Homo sapiens LZTS3, Leucine zipper putative tumor suppressor 3 [O60299]

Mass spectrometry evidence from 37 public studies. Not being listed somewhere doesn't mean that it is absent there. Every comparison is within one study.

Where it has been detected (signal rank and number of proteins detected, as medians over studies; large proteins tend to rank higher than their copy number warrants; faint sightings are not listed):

  prefrontal cortex; #2000 of 8500 (1 study)
  DKFZ-BT40 cells; #1900 of 5600 (1 study)
  DKFZ-BT66 cells; #2100 of 5700 (1 study)
  MDA-MB-468 cells; #3400 of 11000 (1 study)
  entorhinal cortex; #2400 of 4800 (1 study)
  cerebral cortex; #3100 of 6200 (2 studies, 3000 to 3100)
  CA1 region of hippocampus; #2900 of 5300 (1 study)
  hippocampus; #3000 of 5300 (1 study)
  brain; #3000 of 4900 (2 studies, 2900 to 3100)
  perirhinal cortex; #3200 of 4900 (1 study)
  kidney tubulointerstitium; #4300 of 6800 (1 study)
  Huh7 cells; #5500 of 10000 (2 studies, 5400 to 5600)
  LS180 cells; #5800 of 11000 (1 study)
  hippocampal graft (Homo sapiens with Mus musculus); #5100 of 7600 (1 study)
  HepG2 cells; #5000 of 7300 (1 study)
  iPSC-derived dopaminergic neurons; #5600 of 8800 (1 study)
  embryoid bodies; #6100 of 9500 (1 study)
  induced pluripotent stem cells; #6200 of 9600 (1 study)
  trophectoderm-like cells; #5900 of 8600 (1 study)
  iPSC-derived cardiomyocytes; #7300 of 11000 (1 study)
  SK-MEL-28 cells; #7300 of 11000 (1 study)
  1321N1 cells; #7400 of 11000 (1 study)

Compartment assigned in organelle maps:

  centrosome; HEK293 cells

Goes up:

  human A431 epidermoid carcinoma cells | gefitinib (48 h) vs untreated, both with BCL6 siRNA | 1.4x (n=3)
  laser-microdissected epithelial cells from human fallopian tube lesions and high-grade serous carcinoma | invasive carcinoma vs FOXJ1-negative epithelium | 1.6x (n=6)
  induced hepatocytes differentiated from human iPSCs in culture vs human induced pluripotent stem cells | induced hepatocytes vs iPSCs, both control | 2.4x (n=5)
  human hiPSC-derived Ngn2-induced neurons vs human hiPSCs | Ngn2-induced neurons (18 days) vs hiPSCs | 3.3x (n=2)
  human KOLF2.1J iPSCs differentiated into neurons in culture | day 3 of neuronal differentiation vs undifferentiated iPSCs | 3.2x (n=5)
  human KOLF2.1J iPSCs differentiated into neurons in culture | day 7 of neuronal differentiation vs undifferentiated iPSCs | 2.3x (n=5)
  human KOLF2.1J iPSCs differentiated into neurons in culture | day 10 of neuronal differentiation vs undifferentiated iPSCs | 1.8x (n=5)
  human KOLF2.1J iPSCs differentiated into neurons in culture | day 14 of neuronal differentiation vs undifferentiated iPSCs | 1.9x (n=5)
  human KOLF2.1J iPSCs differentiated into neurons in culture | day 21 of neuronal differentiation vs undifferentiated iPSCs | 1.9x (n=5)
  human Ff-I01 iPSCs differentiated into hepatocyte-like cells in 2D culture | day 11 of differentiation vs day 0 iPSCs | 1.4x (n=3)
  human Ff-I01 iPSCs differentiated into hepatocyte-like cells in 2D culture | day 13 of differentiation vs day 0 iPSCs | 2.6x (n=3)
  human Ff-I01 iPSCs differentiated into hepatocyte-like cells in 2D culture | day 17 of differentiation vs day 0 iPSCs | 6.2x (n=2)
  human Ff-I01 iPSCs differentiated into hepatocyte-like cells in 2D culture | day 21 of differentiation vs day 0 iPSCs | 6.4x (n=3)
  chromatin fraction of human U2OS cells | H2O2 (60 min) vs untreated | 1.6x (n=4)

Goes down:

  embryoid bodies differentiated from human H9 embryonic stem cells vs human H9 embryonic stem cells | embryoid body differentiation vs undifferentiated stem cells | 1.5x (n=3)
  human HepG2 hepatoma cells | diclofenac vs DMSO vehicle | 2.1x (n=3)
  human HMC3 microglial cells | narciclasine (24 h) vs DMSO | 1.8x (n=3)
  human HMC3 microglial cells | Torin2 (24 h) vs DMSO | 1.8x (n=3)
  human Huh7 hepatoma cells | MERS-CoV infection (24 h) vs mock | 1.4x (n=3)
  early-stage non-small cell lung cancer tumours | squamous cell carcinoma vs adenocarcinoma | 1.4x (n=32)
  early-stage non-small cell lung cancer tumours | large cell carcinoma vs adenocarcinoma | 1.3x (n=22)
  human NCI-H1944 lung adenocarcinoma cells | IFN-γ (24 h) vs no IFN-γ, both with PTP4A1 siRNA | 1.4x (n=3)
  human U251 glioblastoma cells under continuous temozolomide treatment | temozolomide for 6 days vs untreated | quantified only in Day 0 (n=5)

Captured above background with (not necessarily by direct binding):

  anti-FLAG pull-downs from human HEK-293 cells | MAGOH-Δ37 pull-down vs anti-FLAG control | quantified only in MAGOH-Δ37 (n=3)
  streptavidin pull-downs of APEX2-labelled proteins from human HEK293T cells expressing APEX2 fusion constructs | wild-type ZFP36L1-APEX2 pull-down vs GFP-APEX2 control | 2.4x (n=3)
  streptavidin BioID pull-downs from human LX-2 hepatic stellate cells | BirA-YAP pull-down vs BirA empty | quantified only in BirA-YAP (n=3)
  streptavidin BioID pull-downs from human LX-2 hepatic stellate cells | BirA-TAZ pull-down vs BirA empty | quantified only in BirA-TAZ (n=3)

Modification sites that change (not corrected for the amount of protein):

  T207 phosphorylation (O60299): human ML-1 cells | 10% serum (10 min) vs untreated | 25x lower (n=4)
  T648 phosphorylation (O60299): human NCI-H358 lung cancer cells | MRTX1257 (72 h) vs DMSO | 2.6x higher (n=4)
  T648 phosphorylation (O60299): human PANC-1 pancreatic carcinoma cells | vvDD-IL2 vaccinia virus infection vs mock | 1.3x lower (n=4)
  T648 phosphorylation (O60299): human RPE-1 retinal pigment epithelial cells | DYRK1A(WT)-SFB overexpression vs parental | 2.2x higher (n=4)
  T648 phosphorylation (O60299): human RPE-1 retinal pigment epithelial cells | kinase-dead DYRK1A(K188R)-SFB vs wild-type DYRK1A-SFB overexpression | 4.3x lower (n=4)